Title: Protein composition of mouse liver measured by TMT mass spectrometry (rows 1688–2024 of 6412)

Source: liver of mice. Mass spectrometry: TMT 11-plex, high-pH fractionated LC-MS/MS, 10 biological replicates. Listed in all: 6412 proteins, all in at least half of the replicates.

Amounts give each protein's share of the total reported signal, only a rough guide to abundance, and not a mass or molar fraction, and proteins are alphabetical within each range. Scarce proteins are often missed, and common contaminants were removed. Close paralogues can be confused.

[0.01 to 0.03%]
Symbol	Description
9030624J02Rik	RIKEN cDNA 9030624J02 gene
Abcb8	Mitochondrial potassium channel ATP-binding subunit
Abcf3	ATP-binding cassette sub-family F member 3
Abhd11	sn-1-specific diacylglycerol lipase ABHD11
Acbd3	Acyl-Coenzyme A binding domain containing 3, isoform CRA_b
Acnat1	Acyl-coenzyme A amino acid N-acyltransferase 1
Acot7	Cytosolic acyl coenzyme A thioester hydrolase
Acox3	Peroxisomal acyl-coenzyme A oxidase 3
Adi1	Acireductone dioxygenase
Afmid	Kynurenine formamidase
Agk	Acylglycerol kinase, mitochondrial
Agpat3	1-acyl-sn-glycerol-3-phosphate acyltransferase gamma
Ahctf1	Protein ELYS
Akt2	Non-specific serine/threonine protein kinase
Alas1	5-aminolevulinate synthase, non-specific, mitochondrial
Aldoc	Fructose-bisphosphate aldolase C
Als2	Alsin
Ampd2	AMP deaminase 2
Ankrd17	Ankyrin repeat domain-containing protein 17
Ankrd28	Serine/threonine-protein phosphatase 6 regulatory ankyrin repeat subunit A
Anxa1	Annexin
Anxa3	Annexin A3
Apex1	DNA-(apurinic or apyrimidinic site) lyase
Appl1	DCC-interacting protein 13-alpha
Arfip1	Arfaptin-1
Arglu1	Arginine and glutamate-rich protein 1
Arhgap35	Glucocorticoid receptor DNA binding factor 1
Arhgdib	Rho GDP-dissociation inhibitor 2
Arhgef1	Rho guanine nucleotide exchange factor 1
Arl1	ADP-ribosylation factor-like protein 1
Arpc5l	Actin-related protein 2/3 complex subunit 5-like protein
Asah1	Uncharacterized protein
Aspscr1	Tether containing UBX domain for GLUT4
Asrgl1	Isoaspartyl peptidase/L-asparaginase
Atad1	Outer mitochondrial transmembrane helix translocase
Atox1	Copper transport protein ATOX1
Atp5mg	ATP synthase F(0) complex subunit g, mitochondrial
Atp6v1e1	V-type proton ATPase subunit E 1
Atp6v1h	V-type proton ATPase subunit H
C8b	Complement component C8 beta chain
C9	Complement component 9
Cask	Peripheral plasma membrane protein CASK
Casp3	Caspase-3
Casp8	Caspase-8
Ccdc93	Coiled-coil domain-containing protein 93
Ccs	Copper chaperone for superoxide dismutase
Cdc42	Cell division control protein 42 homolog
Cdo1	Cysteine dioxygenase type 1
Cert1	Ceramide transfer protein
Ces2g	Carboxylic ester hydrolase
Cherp	Calcium homeostasis endoplasmic reticulum protein
Chmp1a	Charged multivesicular body protein 1a
Chmp4b	Charged multivesicular body protein 4b
Clta	Clathrin light chain
Cltb	Clathrin light chain
Cmah	Cytidine monophosphate-N-acetylneuraminic acid hydroxylase
Cmtr1	Cap-specific mRNA (nucleoside-2'-O-)-methyltransferase 1
Cnpy2	Protein canopy homolog 2
Cog7	Conserved oligomeric Golgi complex subunit 7
Colgalt1	Procollagen galactosyltransferase 1
Cops3	Uncharacterized protein
Cops5	COP9 signalosome complex subunit 5
Cops7a	COP9 signalosome complex subunit 7a
Cox7a2	Cytochrome c oxidase subunit 7A2, mitochondrial
Cpq	Carboxypeptidase Q
Cpsf1	Cleavage and polyadenylation specificity factor subunit 1
Cryl1	Crystallin, lamda 1, isoform CRA_a
Cstf1	Cleavage stimulation factor subunit 1
Ctsa	Carboxypeptidase
Cutc	Copper homeostasis protein cutC homolog
Cyp2b9	Cytochrome P450 2B9
Cyp39a1	Cytochrome P450, family 39, subfamily a, polypeptide 1, isoform CRA_c
Czib	CXXC motif containing zinc binding protein
Dap3	28S ribosomal protein S29, mitochondrial
Dazap1	DAZ associated protein 1, isoform CRA_b
Dcaf11	DDB1- and CUL4-associated factor 11
Dctn2	Dynactin 2
Ddx3y	ATP-dependent RNA helicase DDX3Y
Dhcr24	Delta(24)-sterol reductase
Dhrs11	Dehydrogenase/reductase SDR family member 11
Dhrs7	Dehydrogenase/reductase SDR family member 7
Dhx29	ATP-dependent RNA helicase DHX29
Dhx30	ATP-dependent RNA helicase DHX30
Diaph2	MDia3 isoform
Dnajc7	Uncharacterized protein
Drg2	Developmentally-regulated GTP-binding protein 2
Ece1	Endothelin-converting enzyme 1
Efhd2	EF-hand domain-containing protein D2
Ehd4	EH-domain containing 4-KJR
Eif1	Eukaryotic translation initiation factor 1
Eif1a	Uncharacterized protein
Eif2b4	Translation initiation factor eIF2B subunit delta
Eif3j2	Eukaryotic translation initiation factor 3 subunit J-B
Eif3m	Eukaryotic translation initiation factor 3 subunit M
Eif4e	Uncharacterized protein
Eif6	Eukaryotic translation initiation factor 6
Elp1	Elongator complex protein 1
Emilin1	Uncharacterized protein
Enpp1	Ectonucleotide pyrophosphatase/phosphodiesterase 1, isoform CRA_a
Epn1	Epsin-1
Erbin	Erbin
Esyt1	Extended synaptotagmin-1
Exoc1	Exocyst complex component 1
Exoc4	MKIAA1699 protein
Exoc5	Exocyst complex component 5
Exoc7	Uncharacterized protein
Exosc10	Exosome complex component 10
Faf2	FAS-associated factor 2
Fam114a2	Protein FAM114A2
Fam91a1	Protein FAM91A1
Farp2	FERM, ARHGEF and pleckstrin domain-containing protein 2
Fcho2	F-BAR domain only protein 2
Fkbp15	FK506-binding protein 15
Fkbp2	Peptidyl-prolyl cis-trans isomerase FKBP2
Gale	UDP-glucose 4-epimerase
Gba1	Lysosomal acid glucosylceramidase
Gchfr	GTP cyclohydrolase I feedback regulator
Get3	ATPase GET3
Gfpt1	Glutamine--fructose-6-phosphate aminotransferase [isomerizing] 1
Gnas	Guanine nucleotide-binding protein G(s) subunit alpha isoforms short
Gnpda1	Glucosamine-6-phosphate deaminase 1
Golga3	Golgin subfamily A member 3
Golga4	Golgin subfamily A member 4
Golph3	Golgi phosphoprotein 3
Gorasp2	Uncharacterized protein
Grb7	Growth factor receptor-bound protein 7
Gstm4	Glutathione S-transferase Mu 4
Gstm5	Glutathione S-transferase Mu 5
H2-D1	H-2 class I histocompatibility antigen, D-B alpha chain
Hdac1	Histone deacetylase 1
Hdhd2	Haloacid dehalogenase-like hydrolase domain-containing protein 2
Hgs	Hepatocyte growth factor-regulated tyrosine kinase substrate
Hk1	Hexokinase-1
Hnmt	Histamine N-methyltransferase
Hnrnpll	Heterogeneous nuclear ribonucleoprotein L-like
Hpgd	15-hydroxyprostaglandin dehydrogenase [NAD(+)]
Hsd17b8	(3R)-3-hydroxyacyl-CoA dehydrogenase
Idh3g	Isocitrate dehydrogenase
Ifi204	Interferon-activable protein 204
Ifi35	Interferon-induced 35 kDa protein homolog
Igf2r	Insulin-like growth factor 2 receptor
Igtp	Immunity-related GTPase family M protein 3
Ik	Uncharacterized protein
Ilvbl	2-hydroxyacyl-CoA lyase 2
Isoc1	Isochorismatase domain-containing protein 1
Itpr1	Inositol 1,4,5-trisphosphate-gated calcium channel ITPR1
Jak1	Tyrosine-protein kinase
Klc4	Kinesin light chain 4
Klkb1	Plasma kallikrein
Kpna3	Importin subunit alpha-4
Lamb2	Laminin subunit beta-2
Lasp1	LIM and SH3 protein 1, isoform CRA_b
Lbr	Delta(14)-sterol reductase LBR
Lhpp	Phospholysine phosphohistidine inorganic pyrophosphate phosphatase
Lipa	Lipase
Lmo7	LIM domain only 7
Lpp	Lipoma-preferred partner homolog
Luc7l2	Putative RNA-binding protein Luc7-like 2
Lyn	Tyrosine-protein kinase
Macrod1	ADP-ribose glycohydrolase MACROD1
Magt1	Magnesium transporter protein 1
Manba	Beta-mannosidase
Mapre1	Microtubule-associated protein RP/EB family member 1
Mbl2	Mannose binding lectin (C), isoform CRA_b
Mesd	LRP chaperone MESD
Mgll	Uncharacterized protein
Mindy1	Ubiquitin carboxyl-terminal hydrolase MINDY-1
Mocos	Molybdenum cofactor sulfurase
Mpc2	Mitochondrial pyruvate carrier 2
Mri1	Methylthioribose-1-phosphate isomerase
Mrpl1	Large ribosomal subunit protein uL1m
Mrpl13	Large ribosomal subunit protein uL13m
Mrpl3	Mitochondrial ribosomal protein L3
Mrps15	Small ribosomal subunit protein uS15m
Mrps23	Small ribosomal subunit protein mS23
Mrps31	Small ribosomal subunit protein mS31
Mrps35	28S ribosomal protein S35, mitochondrial
Mrps9	Mitochondrial ribosomal protein S9, isoform CRA_b
Mtch2	Uncharacterized protein
Mthfs	5-formyltetrahydrofolate cyclo-ligase
Mtif2	Translation initiation factor IF-2, mitochondrial
Mtx1	Metaxin-1
Mvk	Mevalonate kinase
Mydgf	Myeloid-derived growth factor
Myh4	Myosin-4
Myo9b	Unconventional myosin-IXb
Naglu	Naglu
Nans	N-acetylneuraminate-9-phosphate synthase
Nat10	RNA cytidine acetyltransferase
Nat2	Arylamine N-acetyltransferase 2
Nat8f2	N-acetyltransferase family 8 member 2
Naxe	NAD(P)H-hydrate epimerase
Ndufaf2	NADH dehydrogenase [ubiquinone] 1 alpha subcomplex assembly factor 2
Ndufb11	NADH dehydrogenase [ubiquinone] 1 beta subcomplex subunit 11, mitochondrial
Ndufb3	NADH dehydrogenase [ubiquinone] 1 beta subcomplex subunit 3
Ndufb8	NADH dehydrogenase [ubiquinone] 1 beta subcomplex subunit 8, mitochondrial
Ndufs7	NADH dehydrogenase [ubiquinone] iron-sulfur protein 7, mitochondrial
Nemf	Ribosome quality control complex subunit NEMF
Nlrx1	NLR family member X1
Nqo1	NAD(P)H dehydrogenase, quinone 1
Nr3c1	Glucocorticoid receptor
Nt5c	5'(3')-deoxyribonucleotidase, cytosolic type
Nudcd1	NudC domain-containing protein 1
Numb	Protein numb homolog
Nup153	Nuclear pore complex protein Nup153
Nup50	Nuclear pore complex protein Nup50
Nup88	Nuclear pore complex protein Nup88
Nxf1	Nuclear RNA export factor 1
Optn	Optineurin
Os9	Protein OS-9
Osbpl9	Oxysterol-binding protein
OTTMUSPWKG00059374	Irgm1
Oxsm	3-oxoacyl-[acyl-carrier-protein] synthase, mitochondrial
Pak2	Serine/threonine-protein kinase PAK 2
Pard3	Par-3 (Partitioning defective 3) homolog (C. elegans)
Parva	Alpha-parvin
Pcdh1	Protocadherin 1
Pdcd11	Protein RRP5 homolog
Pds5a	Sister chromatid cohesion protein PDS5 homolog A
Pex6	Peroxisomal ATPase PEX6
Phka2	Phosphorylase b kinase regulatory subunit alpha, liver isoform
Plbd1	Phospholipase B-like
Plcb3	1-phosphatidylinositol 4,5-bisphosphate phosphodiesterase beta-3
Plekha6	Pleckstrin homology domain-containing family A member 6
Plekha7	Pleckstrin homology domain-containing family A member 7
Plvap	Plasmalemma vesicle-associated protein
Pnpla8	Calcium-independent phospholipase A2-gamma
Pnpo	Pyridoxine-5'-phosphate oxidase
Poldip2	Polymerase delta-interacting protein 2
Polr2a	DNA-directed RNA polymerase II subunit RPB1
Ppfibp1	Uncharacterized protein
Ppp2r5d	Serine/threonine-protein phosphatase 2A 56 kDa regulatory subunit
Ppp4r3a	Serine/threonine-protein phosphatase 4 regulatory subunit 3A
Ppp5c	Serine/threonine-protein phosphatase 5
Prmt1	Protein arginine N-methyltransferase 1
Prpf31	U4/U6 small nuclear ribonucleoprotein Prp31
Prpf4	PRP4 pre-mRNA processing factor 4 homolog (Yeast)
Prrc2a	Protein PRRC2A
Psip1	PC4 and SFRS1-interacting protein
Ptcd3	Small ribosomal subunit protein mS39
Ptk2	Focal adhesion kinase 1
Ptpn23	Tyrosine-protein phosphatase non-receptor type 23
Ptpn6	Tyrosine-protein phosphatase non-receptor type 6
Pxmp2	Peroxisomal membrane protein 2
Pxn	Paxillin
Q3U5U5	Adenosylhomocysteinase
Rab1b	RAB1B, member RAS oncogene family, isoform CRA_c
Rab3gap2	Rab3 GTPase-activating protein non-catalytic subunit
Ranbp1	Ran-specific GTPase-activating protein
Rbbp9	Retinoblastoma binding protein 9
Rbm15	RNA-binding protein 15
Rbp1	Retinol-binding protein 1
Rpl31	MCG126194, isoform CRA_a
Rpl36	60S ribosomal protein L36
Rps23	Uncharacterized protein
Rps28	Small ribosomal subunit protein eS28
Rps6ka1	Rps6ka1 protein
Safb2	Scaffold attachment factor B2
Sc5d	Lathosterol oxidase
Scarb1	Scavenger receptor class B member 1
Scrn3	Secernin-3
Scyl1	N-terminal kinase-like protein
Sec16b	Protein transport protein Sec16B
Sec23b	Uncharacterized protein
Sec61a1	Protein transport protein Sec61 subunit alpha isoform 1
Septin4	Septin-4
Serpina1b	Alpha-1-antitrypsin 1-2
Serpina1e	Alpha-1-antitrypsin 1-5
Serpind1	Heparin cofactor 2
Serpinf2	Alpha-2-antiplasmin
Serpinh1	Serpin H1
Sf1	Splicing factor 1
Sfxn2	Sideroflexin-2
Sgta	Small glutamine-rich tetratricopeptide repeat-containing protein alpha
Sh3bgrl	Adapter Sh3bgrl
Skic8	Superkiller complex protein 8
Slc2a2	Solute carrier family 2, facilitated glucose transporter member 2
Slco1b2	Solute carrier organic anion transporter family member 1B2
Slk	STE20-like serine/threonine-protein kinase
Sltm	SAFB-like transcription modulator
Smarca2	Probable global transcription activator SNF2L2
Snap47	Synaptosomal-associated protein 47
Snw1	SNW domain-containing protein 1
Snx12	Sorting nexin-12
Snx27	Sorting nexin-27
Snx4	Sorting nexin-4
Sorbs3	Vinexin
Spcs3	Signal peptidase complex subunit 3
Spg20	Spastic paraplegia 20, spartin (Troyer syndrome) homolog (Human), isoform CRA_b
Spg7	Mitochondrial inner membrane m-AAA protease component paraplegin
Ssr4	Signal sequence receptor, delta
Stt3b	Dolichyl-diphosphooligosaccharide--protein glycosyltransferase subunit STT3B
Sugct	Succinyl-CoA:glutarate CoA-transferase
Supv3l1	ATP-dependent RNA helicase SUPV3L1, mitochondrial
Syap1	Synapse-associated protein 1
Sympk	Symplekin
Syne2	Nesprin-2
Taf15	TAF15 RNA polymerase II, TATA box binding protein (TBP)-associated factor
Tagln	Transgelin
Tars2	Threonine--tRNA ligase, mitochondrial
Tbl2	Transducin beta-like protein 2
Tfg	TFG protein
Tfip11	Tuftelin-interacting protein 11
Tgfbi	Transforming growth factor, beta induced
Them4	Acyl-coenzyme A thioesterase THEM4
Tmpo	Lamina-associated polypeptide 2, isoforms alpha/zeta
Tnc	Tenascin
Tpm1	Tropomyosin alpha-1 chain
Trappc8	Trafficking protein particle complex 8
Trmt10c	tRNA methyltransferase 10 homolog C
Tsg101	Tumor susceptibility gene 101 protein
Tsta3	Tissue specific transplantation antigen P35B
Txlna	Taxilin alpha, isoform CRA_a
Txn2	Thioredoxin, mitochondrial
Uap1	Uncharacterized protein
Uap1l1	Uncharacterized protein
Ubap2l	Ubiquitin-associated protein 2-like
Ube2l3	E2 ubiquitin-conjugating enzyme
Ube2n	Ubiquitin-conjugating enzyme E2 N
Ubtf	Nucleolar transcription factor 1
Uchl3	Ubiquitin carboxyl-terminal hydrolase isozyme L3
Ufsp2	Ufm1-specific protease 2
Urad	2-oxo-4-hydroxy-4-carboxy-5-ureidoimidazoline decarboxylase
Vcpip1	MKIAA1850 protein
Vps11	Vacuolar protein sorting-associated protein 11 homolog
Vps13a	Intermembrane lipid transfer protein VPS13A
Vps45	Vacuolar protein sorting-associated protein 45
Washc4	WASH complex subunit 4
Wdr11	Bromodomain and WD repeat domain containing 2, isoform CRA_a
Xrcc5	X-ray repair cross-complementing protein 5
Xrn2	5'-3' exoribonuclease 2
Ykt6	Synaptobrevin homolog YKT6
Ywhaq	14-3-3 protein theta
Zc3h18	RIKEN cDNA 5830416A07, isoform CRA_c
Zmpste24	Zinc metallopeptidase, STE24 homolog (S. cerevisiae)
Znfx1	NFX1-type zinc finger-containing protein 1
Zzef1	Zinc finger ZZ-type and EF-hand domain-containing protein 1